## Proteins of baker's yeast (Saccharomyces cerevisiae) whole-cell lysate prepared with a reversible click-chemistry capture tag (rows 1–327 of 1310)

Proteins from a Saccharomyces cerevisiae cell lysate were covalently tagged with ProMTag, a reversible click-chemistry tag that lets a whole proteome be captured on a solid support, washed free of contaminants and released again. The cleaned-up proteins were digested with a modified trypsin and the peptides identified by liquid chromatography–tandem mass spectrometry. Protein amounts here are estimated from spectral counts, which approximate abundance only roughly.

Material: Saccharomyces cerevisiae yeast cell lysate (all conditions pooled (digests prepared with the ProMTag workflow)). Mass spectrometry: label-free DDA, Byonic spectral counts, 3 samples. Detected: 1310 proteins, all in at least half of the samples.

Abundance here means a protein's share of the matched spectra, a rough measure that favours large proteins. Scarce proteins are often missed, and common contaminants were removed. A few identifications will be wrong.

| Rank | Gene | Share (%) |
| --- | --- | --- |
| 1 | TDH3 | 3.4 |
| 2 | ENO2 | 3.2 |
| 3 | TEF1 | 2.5 |
| 4 | PGK1 | 1.8 |
| 5 | PDC1 | 1.8 |
| 6 | CDC19 | 1.7 |
| 7 | FBA1 | 1.6 |
| 8 | TPI1 | 1.2 |
| 9 | SSA2 | 1.1 |
| 10 | ADH1 | 1.1 |
| 11 | EFT1 | 0.99 |
| 12 | GPM1 | 0.83 |
| 13 | SOD1 | 0.8 |
| 14 | SSB1 | 0.79 |
| 15 | AHP1 | 0.77 |
| 16 | CPR1 | 0.75 |
| 17 | YEF3 | 0.71 |
| 18 | CYS4 | 0.54 |
| 19 | FAS2 | 0.53 |
| 20 | YNL134C | 0.52 |
| 21 | RPL4B | 0.52 |
| 22 | HSC82 | 0.5 |
| 23 | FAS1 | 0.47 |
| 24 | TY1B-ML2 | 0.46 |
| 25 | MET6 | 0.44 |
| 26 | PMA1 | 0.44 |
| 27 | YHB1 | 0.43 |
| 28 | PAB1 | 0.42 |
| 29 | ENO1 | 0.4 |
| 30 | RPS6B | 0.39 |
| 31 | VMA1 | 0.39 |
| 32 | HSP60 | 0.38 |
| 33 | RPL2B | 0.38 |
| 34 | ALD6 | 0.38 |
| 35 | ACT1 | 0.37 |
| 36 | SSE1 | 0.37 |
| 37 | STM1 | 0.37 |
| 38 | CUP1-2 | 0.36 |
| 39 | RPL3 | 0.36 |
| 40 | TDH1 | 0.34 |
| 41 | TKL1 | 0.34 |
| 42 | TRX2 | 0.31 |
| 43 | RPS3 | 0.31 |
| 44 | RPS1A | 0.31 |
| 45 | SCP160 | 0.31 |
| 46 | RPS7A | 0.31 |
| 47 | RPS4A | 0.3 |
| 48 | IPP1 | 0.3 |
| 49 | URA2 | 0.29 |
| 50 | RPL8A | 0.29 |
| 51 | GND1 | 0.29 |
| 52 | PFK1 | 0.29 |
| 53 | ILV5 | 0.29 |
| 54 | PGI1 | 0.29 |
| 55 | RPL7A | 0.29 |
| 56 | ADO1 | 0.29 |
| 57 | SSC1 | 0.29 |
| 58 | RPL26B | 0.28 |
| 59 | HSP104 | 0.27 |
| 60 | HYP2 | 0.27 |
| 61 | ACC1 | 0.27 |
| 62 | RPL4A | 0.27 |
| 63 | STI1 | 0.27 |
| 64 | RPS19B | 0.27 |
| 65 | ASC1 | 0.26 |
| 66 | ACO1 | 0.26 |
| 67 | TAL1 | 0.26 |
| 68 | RPS8B | 0.25 |
| 69 | ADK1 | 0.25 |
| 70 | OYE2 | 0.25 |
| 71 | VAS1 | 0.25 |
| 72 | RPL13B | 0.24 |
| 73 | BFR1 | 0.24 |
| 74 | RPL20A | 0.24 |
| 75 | BMH1 | 0.24 |
| 76 | PFK2 | 0.24 |
| 77 | RPL10 | 0.23 |
| 78 | IMD3 | 0.23 |
| 79 | RPL12A | 0.23 |
| 80 | GPP1 | 0.23 |
| 81 | ARG1 | 0.23 |
| 82 | PSA1 | 0.23 |
| 83 | HXK2 | 0.22 |
| 84 | RPS14B | 0.22 |
| 85 | FPR1 | 0.22 |
| 86 | RPL25 | 0.22 |
| 87 | RPS16A | 0.22 |
| 88 | RPL5 | 0.21 |
| 89 | RPL35B | 0.21 |
| 90 | RPL1B | 0.21 |
| 91 | ATP1 | 0.21 |
| 92 | THR4 | 0.21 |
| 93 | SSZ1 | 0.21 |
| 94 | TIF1 | 0.21 |
| 95 | EFB1 | 0.21 |
| 96 | CYS3 | 0.21 |
| 97 | SAM1 | 0.21 |
| 98 | RPS24B | 0.21 |
| 99 | RPS31 | 0.21 |
| 100 | RPS25B | 0.21 |
| 101 | RPS17A | 0.21 |
| 102 | RPG1 | 0.2 |
| 103 | RPL38 | 0.2 |
| 104 | POR1 | 0.2 |
| 105 | OLA1 | 0.2 |
| 106 | RPS5 | 0.2 |
| 107 | GRS1 | 0.2 |
| 108 | RPL6B | 0.2 |
| 109 | VMA2 | 0.2 |
| 110 | TSA1 | 0.2 |
| 111 | CDC48 | 0.2 |
| 112 | TMA19 | 0.2 |
| 113 | LEU1 | 0.19 |
| 114 | MET17 | 0.19 |
| 115 | SAH1 | 0.19 |
| 116 | HSP12 | 0.19 |
| 117 | RPS15 | 0.19 |
| 118 | RPS9B | 0.19 |
| 119 | RPS2 | 0.19 |
| 120 | PET9 | 0.19 |
| 121 | BAT1 | 0.19 |
| 122 | ADE3 | 0.19 |
| 123 | RPS12 | 0.18 |
| 124 | RPL14B | 0.18 |
| 125 | RPL16B | 0.18 |
| 126 | ARC1 | 0.18 |
| 127 | YDJ1 | 0.18 |
| 128 | RPL19A | 0.18 |
| 129 | TDH2 | 0.18 |
| 130 | ZUO1 | 0.18 |
| 131 | RPL17A | 0.18 |
| 132 | ATP2 | 0.18 |
| 133 | HTB2 | 0.18 |
| 134 | GUS1 | 0.18 |
| 135 | DED1 | 0.17 |
| 136 | HOM2 | 0.17 |
| 137 | ILV2 | 0.17 |
| 138 | GDH1 | 0.17 |
| 139 | DLD3 | 0.17 |
| 140 | RPL43A | 0.17 |
| 141 | KRS1 | 0.17 |
| 142 | RPL36B | 0.17 |
| 143 | RPL33A | 0.17 |
| 144 | LIA1 | 0.17 |
| 145 | CDC60 | 0.17 |
| 146 | ACS2 | 0.17 |
| 147 | SES1 | 0.17 |
| 148 | RPS20 | 0.17 |
| 149 | SGT2 | 0.16 |
| 150 | SEC53 | 0.16 |
| 151 | RPS18B | 0.16 |
| 152 | TRP5 | 0.16 |
| 153 | ILS1 | 0.16 |
| 154 | DPS1 | 0.16 |
| 155 | RPL27A | 0.16 |
| 156 | KAR2 | 0.16 |
| 157 | YHR020W | 0.16 |
| 158 | RPS11A | 0.15 |
| 159 | ASN1 | 0.15 |
| 160 | NTF2 | 0.15 |
| 161 | RPP0 | 0.15 |
| 162 | RPL8B | 0.15 |
| 163 | ALA1 | 0.15 |
| 164 | HIS4 | 0.15 |
| 165 | TIF3 | 0.15 |
| 166 | YDL124W | 0.15 |
| 167 | ARO4 | 0.15 |
| 168 | SAM2 | 0.15 |
| 169 | RPL21A | 0.15 |
| 170 | ZEO1 | 0.15 |
| 171 | APA1 | 0.14 |
| 172 | RPL18A | 0.14 |
| 173 | ILV3 | 0.14 |
| 174 | PDI1 | 0.14 |
| 175 | RPL11B | 0.14 |
| 176 | ERG13 | 0.14 |
| 177 | GLN1 | 0.14 |
| 178 | RPS13 | 0.14 |
| 179 | SSA1 | 0.14 |
| 180 | RPL37A | 0.14 |
| 181 | HSP31 | 0.14 |
| 182 | GUA1 | 0.14 |
| 183 | UBA1 | 0.14 |
| 184 | ERG10 | 0.14 |
| 185 | RIB3 | 0.14 |
| 186 | YDR341C | 0.14 |
| 187 | HSP26 | 0.13 |
| 188 | PFY1 | 0.13 |
| 189 | SHM2 | 0.13 |
| 190 | ADH6 | 0.13 |
| 191 | HOM6 | 0.13 |
| 192 | LEU4 | 0.13 |
| 193 | SPE3 | 0.13 |
| 194 | UGP1 | 0.13 |
| 195 | NOP1 | 0.13 |
| 196 | RPS10B | 0.13 |
| 197 | GLK1 | 0.13 |
| 198 | SAM4 | 0.13 |
| 199 | SOL3 | 0.13 |
| 200 | SIS1 | 0.13 |
| 201 | RPS22A | 0.13 |
| 202 | RPL30 | 0.13 |
| 203 | CPR3 | 0.13 |
| 204 | PIL1 | 0.12 |
| 205 | ZWF1 | 0.12 |
| 206 | RPL28 | 0.12 |
| 207 | ARO8 | 0.12 |
| 208 | RPL9B | 0.12 |
| 209 | ABP1 | 0.12 |
| 210 | CPA2 | 0.12 |
| 211 | LSP1 | 0.12 |
| 212 | HXK1 | 0.12 |
| 213 | RPL32 | 0.12 |
| 214 | GLN4 | 0.12 |
| 215 | YMR099C | 0.12 |
| 216 | VMA4 | 0.12 |
| 217 | TEF4 | 0.12 |
| 218 | GRX1 | 0.12 |
| 219 | RPS21B | 0.12 |
| 220 | LPD1 | 0.12 |
| 221 | RPL23B | 0.11 |
| 222 | YMR226C | 0.11 |
| 223 | DUG1 | 0.11 |
| 224 | PMI40 | 0.11 |
| 225 | RPL31A | 0.11 |
| 226 | IDP1 | 0.11 |
| 227 | THS1 | 0.11 |
| 228 | GUK1 | 0.11 |
| 229 | RPL15A | 0.11 |
| 230 | WTM1 | 0.11 |
| 231 | YLR179C | 0.11 |
| 232 | RPL24A | 0.11 |
| 233 | ARO1 | 0.11 |
| 234 | RTN1 | 0.11 |
| 235 | EGD2 | 0.11 |
| 236 | TRR1 | 0.11 |
| 237 | GCD11 | 0.11 |
| 238 | RPS0B | 0.11 |
| 239 | GRE2 | 0.1 |
| 240 | MBF1 | 0.1 |
| 241 | PRT1 | 0.1 |
| 242 | ASN2 | 0.1 |
| 243 | DED81 | 0.1 |
| 244 | QCR2 | 0.1 |
| 245 | MDH1 | 0.1 |
| 246 | ARB1 | 0.098 |
| 247 | YPL225W | 0.098 |
| 248 | FUN12 | 0.098 |
| 249 | YMR090W | 0.097 |
| 250 | IMD2 | 0.097 |
| 251 | RPL34A | 0.096 |
| 252 | FRS1 | 0.096 |
| 253 | AAT2 | 0.096 |
| 254 | ADE57 | 0.096 |
| 255 | RPL17B | 0.096 |
| 256 | GVP36 | 0.096 |
| 257 | CPR6 | 0.094 |
| 258 | CLU1 | 0.093 |
| 259 | CCT2 | 0.093 |
| 260 | RPS29A | 0.093 |
| 261 | YPR1 | 0.093 |
| 262 | HTS1 | 0.092 |
| 263 | TYS1 | 0.091 |
| 264 | LAT1 | 0.091 |
| 265 | ACB1 | 0.091 |
| 266 | SFM1 | 0.091 |
| 267 | GCY1 | 0.091 |
| 268 | PYC2 | 0.09 |
| 269 | RPS23A | 0.09 |
| 270 | SBP1 | 0.089 |
| 271 | FRS2 | 0.089 |
| 272 | COR1 | 0.088 |
| 273 | NOP56 | 0.088 |
| 274 | COX4 | 0.088 |
| 275 | GRX2 | 0.088 |
| 276 | NDE1 | 0.087 |
| 277 | DDR48 | 0.087 |
| 278 | IDI1 | 0.086 |
| 279 | BAT2 | 0.086 |
| 280 | TIF4631 | 0.086 |
| 281 | ADE6 | 0.085 |
| 282 | MXR1 | 0.084 |
| 283 | ADE12 | 0.084 |
| 284 | PGM2 | 0.084 |
| 285 | TPS1 | 0.084 |
| 286 | MCR1 | 0.083 |
| 287 | RDL1 | 0.083 |
| 288 | MMF1 | 0.083 |
| 289 | CDC33 | 0.082 |
| 290 | GLY1 | 0.081 |
| 291 | SBA1 | 0.081 |
| 292 | SER3 | 0.08 |
| 293 | ALD4 | 0.08 |
| 294 | KAP123 | 0.08 |
| 295 | GAS1 | 0.079 |
| 296 | ERG20 | 0.079 |
| 297 | PAA1 | 0.078 |
| 298 | CCT5 | 0.078 |
| 299 | MLC1 | 0.078 |
| 300 | RPS30A | 0.077 |
| 301 | CHC1 | 0.076 |
| 302 | CIT1 | 0.075 |
| 303 | PRO2 | 0.074 |
| 304 | TUF1 | 0.074 |
| 305 | HSP10 | 0.074 |
| 306 | TRX1 | 0.073 |
| 307 | CYC1 | 0.073 |
| 308 | KES1 | 0.073 |
| 309 | CAM1 | 0.073 |
| 310 | NOP58 | 0.072 |
| 311 | MET5 | 0.072 |
| 312 | ADE16 | 0.072 |
| 313 | PDA1 | 0.072 |
| 314 | ABF2 | 0.071 |
| 315 | SUI3 | 0.071 |
| 316 | HHF1 | 0.071 |
| 317 | ATP3 | 0.071 |
| 318 | NPT1 | 0.07 |
| 319 | SEC13 | 0.07 |
| 320 | FUR1 | 0.07 |
| 321 | ARO10 | 0.07 |
| 322 | VPS1 | 0.07 |
| 323 | HOM3 | 0.069 |
| 324 | CCP1 | 0.069 |
| 325 | AAH1 | 0.069 |
| 326 | TIF5 | 0.068 |
| 327 | HPT1 | 0.068 |

Glycolytic and fermentative enzymes such as TDH3, ENO2, PGK1, FBA1, TPI1, PDC1 and ADH1 lead the list, together with elongation factors TEF1 and EFT1 and Hsp70 chaperones, as expected for yeast growing by fermentation. Ribosomal proteins, fatty acid synthase subunits and the plasma membrane ATPase PMA1 also rank high, suggesting the capture kept membrane-associated and large complexes. Ty1 retrotransposon Gag-Pol and copper metallothionein CUP1 are among the more abundant proteins detected.